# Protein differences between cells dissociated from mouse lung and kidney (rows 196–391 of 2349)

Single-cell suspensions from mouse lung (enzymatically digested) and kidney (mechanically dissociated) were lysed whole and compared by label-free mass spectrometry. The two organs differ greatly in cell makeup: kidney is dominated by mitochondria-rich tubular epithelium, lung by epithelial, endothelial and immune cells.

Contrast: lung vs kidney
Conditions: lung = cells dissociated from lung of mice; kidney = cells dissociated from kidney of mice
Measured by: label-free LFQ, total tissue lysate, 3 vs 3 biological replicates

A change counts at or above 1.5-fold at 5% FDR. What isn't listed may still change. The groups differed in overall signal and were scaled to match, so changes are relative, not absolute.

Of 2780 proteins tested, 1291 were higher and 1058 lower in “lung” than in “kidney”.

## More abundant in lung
Anxa2 Annexin A2 [47-fold, 3/3 agree, q=2e-08]
Ftl1 Ferritin light chain 1 [42-fold, 3/3 agree, q=8e-08]
Cyp2s1 Cytochrome P450 2S1 [40-fold, 3/3 agree, q=3e-06]
H2-Aa H-2 class II histocompatibility antigen, A-U alpha chain [39-fold, 3/3 agree, q=1e-06]
Cap1 Adenylyl cyclase-associated protein 1 [37-fold, 3/3 agree, q=4e-08]
Krt7 Keratin, type II cytoskeletal 7 [37-fold, 3/3 agree, q=2e-05]
Jup Junction plakoglobin [36-fold, 3/3 agree, q=6e-07]
Nup210 Nuclear pore membrane glycoprotein 210 [35-fold, 3/3 agree, q=0.0009]
Mfge8 Lactadherin [32-fold, 3/3 agree, q=8e-06]
Tpd52l2 Tumor protein D54 [31-fold, 3/3 agree, q=4e-06]
Tagln2 Transgelin-2 [31-fold, 3/3 agree, q=1e-07]
Ostf1 Osteoclast-stimulating factor 1 [31-fold, 3/3 agree, q=0.0006]
Gimap4 GTPase IMAP family member 4 [30-fold, 3/3 agree, q=2e-06]
Slc25a24 Mitochondrial adenyl nucleotide antiporter SLC25A24 [30-fold, 3/3 agree, q=4e-07]
Cdc42 Cell division control protein 42 homolog [30-fold, 3/3 agree, q=7e-08]
Esyt1 Extended synaptotagmin-1 [29-fold, 3/3 agree, q=3e-07]
G6pdx Glucose-6-phosphate 1-dehydrogenase X [29-fold, 3/3 agree, q=4e-07]
Ctnna1 Catenin alpha-1 [28-fold, 3/3 agree, q=2e-05]
H2-K1 H-2 class I histocompatibility antigen, K-B alpha chain [28-fold, 3/3 agree, q=8e-08]
Epb41l2 Band 4.1-like protein 2 [27-fold, 3/3 agree, q=2e-07]
Myl12b Myosin regulatory light chain 12B [27-fold, 3/3 agree, q=2e-07]
Coro1a Coronin-1A [26-fold, 3/3 agree, q=2e-06]
Pgm2 Phosphopentomutase [26-fold, 3/3 agree, q=1e-06]
Pon3 Serum paraoxonase/lactonase 3 [25-fold, 3/3 agree, q=3e-07]
Capza1 F-actin-capping protein subunit alpha-1 [25-fold, 3/3 agree, q=3e-06]
Rap1b Ras-related protein Rap-1b [25-fold, 3/3 agree, q=5e-08]
Tln1 Talin-1 [25-fold, 3/3 agree, q=2e-08]
Anxa4 Annexin A4 [25-fold, 3/3 agree, q=1e-06]
H2ac12/H2aj/H2ac15/… Histone H2A type 1-H [25-fold, 3/3 agree, q=6e-07]
Pitpna Phosphatidylinositol transfer protein alpha isoform [24-fold, 3/3 agree, q=5e-06]
Arpc1b Actin-related protein 2/3 complex subunit 1B [24-fold, 3/3 agree, q=2e-06]
Cyp4b1 Cytochrome P450 4B1 [23-fold, 3/3 agree, q=2e-07]
Nherf2 Na(+)/H(+) exchange regulatory cofactor NHE-RF2 [23-fold, 3/3 agree, q=1e-07]
Psme2 Proteasome activator complex subunit 2 [23-fold, 3/3 agree, q=1e-06]
Rhog Rho-related GTP-binding protein RhoG [23-fold, 3/3 agree, q=4e-07]
Septin9 Septin-9 [23-fold, 3/3 agree, q=5e-05]
Myh9 Myosin-9 [22-fold, 3/3 agree, q=3e-08]
Pfn1 Profilin-1 [22-fold, 3/3 agree, q=3e-08]
Cpne1 Copine-1 [21-fold, 3/3 agree, q=2e-06]
Phgdh D-3-phosphoglycerate dehydrogenase [21-fold, 3/3 agree, q=0.0004]
Cd9 CD9 antigen [21-fold, 3/3 agree, q=3e-07]
Capn2 Calpain-2 catalytic subunit [21-fold, 3/3 agree, q=4e-06]
Fabp5 Fatty acid-binding protein 5 [21-fold, 3/3 agree, q=1e-05]
Plbd2 Putative phospholipase B-like 2 [20-fold, 3/3 agree, q=7e-05]
Ywhah 14-3-3 protein eta [20-fold, 3/3 agree, q=3e-06]
Csrp1 Cysteine and glycine-rich protein 1 [19-fold, 3/3 agree, q=5e-07]
Maob Amine oxidase [flavin-containing] B [19-fold, 3/3 agree, q=6e-08]
Lgals3bp Galectin-3-binding protein [19-fold, 3/3 agree, q=6e-05]
Myl6 Myosin light polypeptide 6 [19-fold, 3/3 agree, q=1e-07]

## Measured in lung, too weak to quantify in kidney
Calcrl Calcitonin gene-related peptide type 1 receptor [3/3 replicates]
Hcls1 Hematopoietic lineage cell-specific protein [3/3 replicates]
Cyrib CYFIP-related Rac1 interactor B [3/3 replicates]
Tpm1 Tropomyosin alpha-1 chain [3/3 replicates]
Sftpc Surfactant protein C [3/3 replicates]
Ramp2 Receptor activity-modifying protein 2 [3/3 replicates]
Chia Acidic mammalian chitinase [3/3 replicates]
Akap5 A-kinase anchor protein 5 [3/3 replicates]
Cldn18 Claudin-18 [3/3 replicates]
Fabp1 Fatty acid-binding protein, liver [3/3 replicates]
Cd34 Hematopoietic progenitor cell antigen CD34 [3/3 replicates]
Itgb6 Integrin beta-6 [3/3 replicates]
Lsp1 Lymphocyte-specific protein 1 [3/3 replicates]
Tapbp Tapasin [3/3 replicates]
Prkca Protein kinase C alpha type [3/3 replicates]
Camp Cathelicidin antimicrobial peptide [3/3 replicates]
Twf2 Twinfilin-2 [3/3 replicates]
Ptgis Prostacyclin synthase [3/3 replicates]
Niban1 Protein Niban 1 [3/3 replicates]
Gp9 Platelet glycoprotein IX [3/3 replicates]
Snca Alpha-synuclein [3/3 replicates]
Itgam Integrin alpha-M [3/3 replicates]
Rsu1 Ras suppressor protein 1 [3/3 replicates]
Cadm1 Cell adhesion molecule 1 [3/3 replicates]
Ear1 Eosinophil cationic protein 1 [3/3 replicates]
Plp2 Proteolipid protein 2 [3/3 replicates]
Apoc3 Apolipoprotein C-III [3/3 replicates]
Mcam Cell surface glycoprotein MUC18 [3/3 replicates]
Mapre1 Microtubule-associated protein RP/EB family member 1 [3/3 replicates]
Gyg1 Glycogenin-1 [3/3 replicates]
Sorbs3 Vinexin [3/3 replicates]
Sumo2 Small ubiquitin-related modifier 2 [3/3 replicates]
Sort1 Sortilin [3/3 replicates]
Dnm2 Dynamin-2 [3/3 replicates]
Selp P-selectin [3/3 replicates]
Krt18 Keratin, type I cytoskeletal 18 [3/3 replicates]
Psmb8 Proteasome subunit beta type-8 [3/3 replicates]
Hspa12b Heat shock 70 kDa protein 12B [3/3 replicates]
Rac2 Ras-related C3 botulinum toxin substrate 2 [3/3 replicates]
Arhgef1 Rho guanine nucleotide exchange factor 1 [3/3 replicates]
Rap2a Ras-related protein Rap-2a [3/3 replicates]
Stk4 Serine/threonine-protein kinase 4 [3/3 replicates]
Lpcat1 Lysophosphatidylcholine acyltransferase 1 [3/3 replicates]
Lamp3 Lysosome-associated membrane glycoprotein 3 [3/3 replicates]
Vasp Vasodilator-stimulated phosphoprotein [3/3 replicates]
Diaph1 Protein diaphanous homolog 1 [3/3 replicates]
Vav1 Proto-oncogene vav [3/3 replicates]
Myh11 Myosin-11 [3/3 replicates]
Adgrf5 Adhesion G protein-coupled receptor F5 [3/3 replicates]

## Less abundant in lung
Gcdh Glutaryl-CoA dehydrogenase, mitochondrial [24-fold, 3/3 agree, q=2e-08]
Fahd1 Oxaloacetate tautomerase FAHD1, mitochondrial [24-fold, 3/3 agree, q=8e-07]
Fahd2a Oxaloacetate tautomerase Fahd2a, mitochondrial [24-fold, 3/3 agree, q=2e-06]
Acad10 Acyl-CoA dehydrogenase family member 10 [24-fold, 3/3 agree, q=8e-08]
L2hgdh L-2-hydroxyglutarate dehydrogenase, mitochondrial [24-fold, 3/3 agree, q=1e-07]
Nit2 Omega-amidase NIT2 [22-fold, 3/3 agree, q=6e-08]
Ces1f Carboxylesterase 1F [22-fold, 3/3 agree, q=5e-08]
Gfm2 Ribosome-releasing factor 2, mitochondrial [21-fold, 3/3 agree, q=2e-06]
Akr7a2 Aflatoxin B1 aldehyde reductase member 2 [20-fold, 3/3 agree, q=1e-06]
Aldh7a1 Alpha-aminoadipic semialdehyde dehydrogenase [20-fold, 3/3 agree, q=3e-08]
Ndufaf4 NADH dehydrogenase [ubiquinone] 1 alpha subcomplex assembly factor 4 [20-fold, 2/2 agree, q=4e-06]
Hsdl2 Hydroxysteroid dehydrogenase-like protein 2 [19-fold, 3/3 agree, q=2e-07]
Acadm Medium-chain specific acyl-CoA dehydrogenase, mitochondrial [18-fold, 3/3 agree, q=3e-08]
Rtn4ip1 NAD(P)H oxidoreductase RTN4IP1, mitochondrial [18-fold, 3/3 agree, q=1e-06]
Atp1a1 Sodium/potassium-transporting ATPase subunit alpha-1 [18-fold, 3/3 agree, q=3e-08]
Vars2 Valine--tRNA ligase, mitochondrial [18-fold, 2/2 agree, q=0.0003]
Mecr Enoyl-[acyl-carrier-protein] reductase, mitochondrial [18-fold, 3/3 agree, q=3e-06]
Mccc1 Methylcrotonoyl-CoA carboxylase subunit alpha, mitochondrial [17-fold, 3/3 agree, q=3e-08]
Lrpprc Leucine-rich PPR motif-containing protein, mitochondrial [17-fold, 3/3 agree, q=7e-08]
Crat Carnitine O-acetyltransferase [17-fold, 3/3 agree, q=9e-07]
Mfn2 Mitofusin-2 [17-fold, 3/3 agree, q=3e-05]
Tmlhe Trimethyllysine dioxygenase, mitochondrial [17-fold, 3/3 agree, q=6e-07]
Asl Argininosuccinate lyase [17-fold, 3/3 agree, q=7e-05]
Slc25a13 Electrogenic aspartate/glutamate antiporter SLC25A13, mitochondrial [17-fold, 3/3 agree, q=9e-08]
Ndufb8 NADH dehydrogenase [ubiquinone] 1 beta subcomplex subunit 8, mitochondrial [16-fold, 3/3 agree, q=7e-08]
Suox Sulfite oxidase, mitochondrial [16-fold, 3/3 agree, q=8e-08]
Nipsnap1 Protein NipSnap homolog 1 [16-fold, 3/3 agree, q=9e-08]
Ptges2 Prostaglandin E synthase 2 [16-fold, 3/3 agree, q=2e-07]
Auh Methylglutaconyl-CoA hydratase, mitochondrial [16-fold, 3/3 agree, q=7e-08]
Ndufa5 NADH dehydrogenase [ubiquinone] 1 alpha subcomplex subunit 5 [15-fold, 3/3 agree, q=4e-08]
Rida 2-iminobutanoate/2-iminopropanoate deaminase [15-fold, 3/3 agree, q=1e-07]
Mtco1 Cytochrome c oxidase subunit 1 [15-fold, 3/3 agree, q=2e-06]
Clybl Citramalyl-CoA lyase, mitochondrial [15-fold, 3/3 agree, q=3e-07]
Cox6b1 Cytochrome c oxidase subunit 6B1 [15-fold, 3/3 agree, q=6e-07]
Aldh5a1 Succinate-semialdehyde dehydrogenase, mitochondrial [15-fold, 3/3 agree, q=5e-08]
Gsta4 Glutathione S-transferase A4 [15-fold, 3/3 agree, q=5e-06]
Git2 ARF GTPase-activating protein GIT2 [14-fold, 2/2 agree, q=0.003]
Ndufv2 NADH dehydrogenase [ubiquinone] flavoprotein 2, mitochondrial [14-fold, 3/3 agree, q=1e-07]
Dbt Lipoamide acyltransferase component of branched-chain alpha-keto acid dehydrogenase complex, mitochondrial [14-fold, 3/3 agree, q=8e-08]
Mtarc2 Mitochondrial amidoxime reducing component 2 [14-fold, 3/3 agree, q=7e-08]
Cryl1 Lambda-crystallin homolog [14-fold, 3/3 agree, q=7e-08]
Mrpl1 Large ribosomal subunit protein uL1m [14-fold, 2/2 agree, q=8e-05]
Ddt D-dopachrome decarboxylase [13-fold, 3/3 agree, q=4e-07]
Mmut Methylmalonyl-CoA mutase, mitochondrial [13-fold, 3/3 agree, q=5e-08]
Acot1 Acyl-coenzyme A thioesterase 1 [13-fold, 2/2 agree, q=1e-06]
Shmt1 Serine hydroxymethyltransferase, cytosolic [13-fold, 2/2 agree, q=1e-06]
Nadk2 NAD kinase 2, mitochondrial [13-fold, 3/3 agree, q=1e-05]
Gcsh Glycine cleavage system H protein, mitochondrial [13-fold, 3/3 agree, q=2e-07]
Kyat3 Kynurenine--oxoglutarate transaminase 3 [13-fold, 3/3 agree, q=5e-08]

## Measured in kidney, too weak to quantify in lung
Pbld1 Phenazine biosynthesis-like domain-containing protein 1 [3/3 replicates]
Slc22a2 Solute carrier family 22 member 2 [3/3 replicates]
Hsd11b2 11-beta-hydroxysteroid dehydrogenase type 2 [3/3 replicates]
Atp6v0a4 V-type proton ATPase 116 kDa subunit a 4 [3/3 replicates]
Slc6a19 Sodium-dependent neutral amino acid transporter B(0)AT1 [3/3 replicates]
Amt Aminomethyltransferase, mitochondrial [3/3 replicates]
Dhtkd1 2-oxoadipate dehydrogenase complex component E1 [3/3 replicates]
Hacl1 2-hydroxyacyl-CoA lyase 1 [3/3 replicates]
Slc25a42 Mitochondrial coenzyme A transporter SLC25A42 [3/3 replicates]
Aadac Arylacetamide deacetylase [3/3 replicates]
Slc47a1 Multidrug and toxin extrusion protein 1 [3/3 replicates]
Slc22a6 Solute carrier family 22 member 6 [3/3 replicates]
Enpp3 Ectonucleotide pyrophosphatase/phosphodiesterase family member 3 [3/3 replicates]
Me3 NADP-dependent malic enzyme, mitochondrial [3/3 replicates]
Slc5a10 Sodium/mannose cotransporter SLC5A10 [3/3 replicates]
Xylb Xylulose kinase [3/3 replicates]
Bdh2 Dehydrogenase/reductase SDR family member 6 [3/3 replicates]
Sdhd Succinate dehydrogenase [ubiquinone] cytochrome b small subunit, mitochondrial [3/3 replicates]
Entpd5 Ectonucleoside triphosphate diphosphohydrolase 5 [3/3 replicates]
Abcb8 Mitochondrial potassium channel ATP-binding subunit [3/3 replicates]
Acot4 Peroxisomal succinyl-coenzyme A thioesterase [3/3 replicates]
Cyp2j5 Cytochrome P450 2J5 [3/3 replicates]
Ugt3a1 UDP-glucuronosyltransferase 3A1 [3/3 replicates]
Tmt1b Thiol S-methyltransferase TMT1B [3/3 replicates]
Rab8a Ras-related protein Rab-8A [3/3 replicates]
Alpl Alkaline phosphatase, tissue-nonspecific isozyme [3/3 replicates]
Dao D-amino-acid oxidase [3/3 replicates]
Fam151a Protein FAM151A [3/3 replicates]
Chrnb4 Neuronal acetylcholine receptor subunit beta-4 [3/3 replicates]
Ucp1 Mitochondrial brown fat uncoupling protein 1 [3/3 replicates]
Slc22a19 Solute carrier family 22 member 19 [3/3 replicates]
Pyroxd2 Pyridine nucleotide-disulfide oxidoreductase domain-containing protein 2 [3/3 replicates]
Cda Cytidine deaminase [3/3 replicates]
Oxnad1 Oxidoreductase NAD-binding domain-containing protein 1 [3/3 replicates]
Glyctk Glycerate kinase [3/3 replicates]
Rars2 Probable arginine--tRNA ligase, mitochondrial [3/3 replicates]
Slc34a1 Sodium-dependent phosphate transport protein 2A [3/3 replicates]
Pcbd1 Pterin-4-alpha-carbinolamine dehydratase [3/3 replicates]
Fhit Bis(5'-adenosyl)-triphosphatase [3/3 replicates]
Thnsl2 Threonine synthase-like 2 [3/3 replicates]
Acnat1 Acyl-coenzyme A amino acid N-acyltransferase 1 [3/3 replicates]
Cyp4a10 Cytochrome P450 4A10 [3/3 replicates]
Mup6/Mup11/Mup18/… Major urinary protein 6 [3/3 replicates]
Eci3 Enoyl-CoA delta isomerase 3, peroxisomal [3/3 replicates]
Slc43a2 Large neutral amino acids transporter small subunit 4 [3/3 replicates]
Ren1/Ren2 Renin-1 [3/3 replicates]
Cdhr5 Cadherin-related family member 5 [3/3 replicates]
Npl N-acetylneuraminate lyase [3/3 replicates]
Ca12 Carbonic anhydrase 12 [3/3 replicates]